(S)-ureidoglycine aminohydrolase cupin domain-containing protein (At4g10300) in Arabidopsis thaliana

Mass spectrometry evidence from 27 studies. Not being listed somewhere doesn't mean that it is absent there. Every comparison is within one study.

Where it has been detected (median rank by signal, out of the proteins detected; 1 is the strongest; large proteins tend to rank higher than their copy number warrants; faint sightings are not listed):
- leaf: #570 of 2900 (6 studies, 490 to 1300)
- seedling: #820 of 5400 (7 studies, 220 to 3200)
- shoot: #870 of 4800 (4 studies, 210 to 1200)
- rosette: #870 of 3800 (3 studies, 710 to 1200)
- seedling (Arabidopsis thaliana with Actinacidiphila cocklensis): #1300 of 2400 (1 study)
- whole plant: #1900 of 4500 (4 studies, 800 to 4300)
- leaf epidermis: #1700 of 3700 (1 study)
- seedling (Arabidopsis thaliana with Actinacidiphila bryophytorum): #1400 of 2400 (1 study)
- dry seed: #1600 of 2800 (1 study)
- leaf epidermis (Arabidopsis thaliana with Fusarium graminearum): #1900 of 3600 (1 study)
- cell suspension culture: #2900 of 4800 (1 study)

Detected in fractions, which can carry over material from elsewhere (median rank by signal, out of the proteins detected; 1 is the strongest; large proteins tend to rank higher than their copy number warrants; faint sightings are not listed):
- leaf, apoplastic fluid: #300 of 1300 (1 study)

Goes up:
- light-grown vs dark-grown, in Arabidopsis thaliana cell suspension cultures: 1.6x (n=4)
- carbon starvation vs control with carbon, in atg5 knockout, in Arabidopsis thaliana plants: 1.7x (n=4)
- carbon starvation vs control with carbon, in atg7 knockout, in Arabidopsis thaliana plants: 1.8x (n=4)

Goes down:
- combined high light and chilling stress (72 h) vs control conditions, in Col-0, in rosette leaves of Arabidopsis thaliana Col-0 plants: 1.6x (n=3)
- cold acclimation vs non-acclimated, in apoplastic cell wall-associated proteins extracted with CaCl2 from rosettes of Arabidopsis thaliana accession Col-0: 1.6x (n=4)
- gun1-101 clpc1 double mutant (20 days) vs wild type (11 days), in seedlings of Arabidopsis thaliana Col-0: 3.1x (n=3)
- 150 mM NaCl for 2 days vs untreated, in bes1-D, in seedlings of Arabidopsis thaliana bes1-D mutant: 2.5x (n=3)
- proUBQ10::sfGFP-MfnG (OMY-producing) vs wild type, in shoots of 14-day-old Arabidopsis thaliana seedlings grown on MS Gelzan plates: 2x (n=3)
- nitrogen starvation vs control with nitrogen, in Arabidopsis thaliana Col-0 plants: 2.3x (n=4)